**Protein changes in human A549-ACE2-TMPRSS2 cells 24 hours after infection with ancestral SARS-CoV-2 lineage B**

Human A549 lung adenocarcinoma cells made permissive to SARS-CoV-2 by expressing ACE2 and TMPRSS2 were infected at a multiplicity of one with an early lineage B isolate (Victoria/VIC01). Mock-treated cells harvested at the same time served as controls. Whole-cell lysates were compared by label-free proteomics.

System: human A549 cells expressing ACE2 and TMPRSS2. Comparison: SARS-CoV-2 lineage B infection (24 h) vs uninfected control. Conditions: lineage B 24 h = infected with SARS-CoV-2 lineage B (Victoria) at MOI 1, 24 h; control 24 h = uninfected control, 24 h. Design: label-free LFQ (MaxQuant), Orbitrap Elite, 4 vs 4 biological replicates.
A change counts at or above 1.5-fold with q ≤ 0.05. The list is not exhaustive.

Of 2734 proteins tested, none was higher and 2 lower in “lineage B 24 h” than in “control 24 h”.

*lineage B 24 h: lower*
Gene	Accession	Fold change	Replicates agreeing
TGFBI	Q15582	3-fold	4/4
ATP5F1D	P30049	2.7-fold	4/4

At 24 hours the host proteome has barely shifted, and two proteins fall significantly. One is TGFBI, a secreted extracellular matrix protein induced by TGF-beta. The other is ATP5F1D, the delta subunit of mitochondrial ATP synthase. Cells infected with the Alpha variant show a partial version of the same decrease.